== Saccharomyces cerevisiae EMC2 ER membrane protein complex subunit 2 ==

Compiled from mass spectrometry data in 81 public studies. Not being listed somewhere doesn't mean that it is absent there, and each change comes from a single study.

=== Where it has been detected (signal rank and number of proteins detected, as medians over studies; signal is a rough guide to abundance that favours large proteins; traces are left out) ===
  cultured cells	rank 1200 of 3300 (65 studies, middle half 1000 to 1600)
  meiotic cells	rank 1400 of 2600 (1 study)

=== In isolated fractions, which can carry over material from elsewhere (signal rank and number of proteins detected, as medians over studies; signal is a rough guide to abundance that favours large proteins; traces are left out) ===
  cultured cells, ER membranes, Rtn1 immunoisolation	rank 65 of 1600 (1 study)
  cultured cells, ER membranes, Elo3 immunoisolation	rank 97 of 2100 (1 study)
  cultured cells, carbonate-washed membranes	rank 370 of 2900 (1 study)
  cultured cells, 6,000 g pellet	rank 590 of 4000 (1 study)
  cultured cells, vacuoles	rank 460 of 2000 (1 study)
  cultured cells, 3,000 g pellet	rank 730 of 3900 (1 study)
  cultured cells, 1,000 g pellet	rank 760 of 3900 (1 study)
  cultured cells, crude membranes	rank 760 of 3500 (1 study)
  cultured cells, 12,000 g pellet	rank 840 of 3600 (1 study)
  cultured cells, mitochondria	rank 770 of 2900 (4 studies, 520 to 860)
  cultured cells, insoluble fraction	rank 830 of 3200 (2 studies, 830 to 840)
  cultured cells, vacuolar membrane	rank 770 of 2600 (1 study)
  cultured cells, nucleus	rank 960 of 3300 (1 study)
  cultured cells, chromatin	rank 1200 of 4300 (2 studies, 1000 to 1400)

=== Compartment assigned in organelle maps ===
  endoplasmic reticulum	yeast cells

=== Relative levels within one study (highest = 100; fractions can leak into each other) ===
  fractions of cultured cells: ER membranes, Rtn1 immunoisolation 100, carbonate-washed membranes 13, crude membranes 7, whole 3
  fractions of cultured cells: 6,000 g pellet 100, 3,000 g pellet 86, 1,000 g pellet 76, 12,000 g pellet 46, down to 78,000 g pellet 2

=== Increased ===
  12 °C vs 30 °C, in Saccharomyces cerevisiae bioethanol strain Ethanol Red grown in anaerobic glucose-limited chemostats: 4.9-fold (n=3)

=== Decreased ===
  Zeocin vs untreated, in wild-type cells, in chromatin fraction of alpha-factor G1-arrested Saccharomyces cerevisiae cells: 1.7-fold (n=3)
  desiccated and rehydrated soluble fraction vs total lysate, in clarified lysate of Saccharomyces cerevisiae BY4742 cells from log-phase culture: 8.8-fold (n=3)

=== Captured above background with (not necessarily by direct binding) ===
  BioID2-HA-Emc6 HA pull-down vs BioID2-HA-Sbh1 control, in anti-HA immunoprecipitates from Saccharomyces cerevisiae cells expressing BioID2-HA-tagged proteins: 7.9-fold (n=3)
  TurboID-HA-Emc6 streptavidin pull-down vs TurboID-HA-Sbh1 control, in streptavidin pull-downs from Saccharomyces cerevisiae cells expressing TurboID-HA-tagged proteins and grown with biotin: 60-fold (n=3)
  TurboID-HA-Emc6 streptavidin pull-down vs TurboID-HA-Sbh1 control, both with ABOLISH, in streptavidin pull-downs from Saccharomyces cerevisiae cells expressing TurboID-HA-tagged proteins with the ABOLISH auxin-inducible degron system for the endogenous biotin ligase, grown with biotin and auxin: 32-fold (n=3)
  His-Hsc82 pull-down vs untagged strain pull-down, in cobalt-affinity pull-downs from UV-irradiated Saccharomyces cerevisiae W303 cells: quantified only in His-Hsc82 WT (n=3)
  Hsp78-GFP pull-down vs control pull-down, both in rho0 cells, in anti-GFP pull-downs from Saccharomyces cerevisiae rho0 cells lacking mitochondrial DNA grown in galactose medium: 2-fold (n=4)
  ALFA-tagged Lcb1 pull-down vs untagged control pull-down, in anti-ALFA pull-downs from Saccharomyces cerevisiae cells: 6.8-fold (n=3)
  ALFA-tagged Lcb1 lacking transmembrane helix 1 pull-down vs untagged control pull-down, in anti-ALFA pull-downs from Saccharomyces cerevisiae cells: 2-fold (n=3)
  Phb2-FLAG pull-down vs untagged wild-type control, LDS elution, in anti-FLAG pull-downs from lysed mitochondria of Saccharomyces cerevisiae: quantified only in Phb2-FLAG (n=3)

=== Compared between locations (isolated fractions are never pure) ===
  Elo3-isolated ER membranes vs whole cell lysate, in Saccharomyces cerevisiae cells expressing Elo3 bait grown in SCD complete medium: 21-fold higher (n=3)
  Rtn1-isolated ER membranes vs whole cell lysate, in Saccharomyces cerevisiae cells expressing Rtn1 bait grown in SCD complete medium: 18-fold higher (n=3)